== COG8 Conserved oligomeric Golgi complex subunit 8, Sus scrofa ==

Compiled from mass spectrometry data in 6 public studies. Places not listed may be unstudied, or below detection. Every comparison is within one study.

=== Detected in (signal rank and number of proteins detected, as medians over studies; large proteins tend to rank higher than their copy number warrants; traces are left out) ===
endometrium	no. 1800 of 5100 (1 study)
pancreas	no. 2800 of 6500 (2 studies, 2700 to 3000)
cecum	no. 2300 of 3500 (1 study)
pancreatic ductal organoids	no. 3600 of 8300 (1 study)
anterior pituitary cells	no. 4000 of 6400 (1 study)